**ALG11 – GDP-Man:Man(3)GlcNAc(2)-PP-Dol alpha-1,2-mannosyltransferase in Gallus gallus**

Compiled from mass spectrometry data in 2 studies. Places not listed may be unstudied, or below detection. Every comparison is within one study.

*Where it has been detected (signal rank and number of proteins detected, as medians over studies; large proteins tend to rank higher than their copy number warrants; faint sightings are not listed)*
- liver  no. 2700 of 5300 (1 study)

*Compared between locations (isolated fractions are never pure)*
- migrasomes (collagen) vs cell body [Gallus gallus embryo cells]: 3.7-fold higher (n=3)
- migrasomes (trypsin) vs cell body [Gallus gallus embryo cells]: 3.1-fold higher (n=2)